Schizosaccharomyces pombe SPBC30D10.05c – Uncharacterized oxidoreductase C30D10.05c

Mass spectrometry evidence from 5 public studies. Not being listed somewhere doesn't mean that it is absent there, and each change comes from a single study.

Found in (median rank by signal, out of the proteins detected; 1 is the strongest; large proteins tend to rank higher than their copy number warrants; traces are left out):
* cultured cells  no. 350 of 1800 (4 studies, 280 to 400)

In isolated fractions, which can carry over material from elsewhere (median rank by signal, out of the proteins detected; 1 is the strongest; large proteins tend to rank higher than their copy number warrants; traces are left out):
* cultured cells, culture medium  no. 140 of 2800 (1 study)

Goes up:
* phosphate starvation for 12 h vs phosphate-replete medium [culture medium of Schizosaccharomyces pombe cells grown in defined synthetic medium for 12 h]: 2.4× (n=3)

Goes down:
* thiamine (6 h, slp1 repression) vs 0 h [fission yeast p41-nmt1:slp1 cells grown in EMM]: 1.6× (n=4)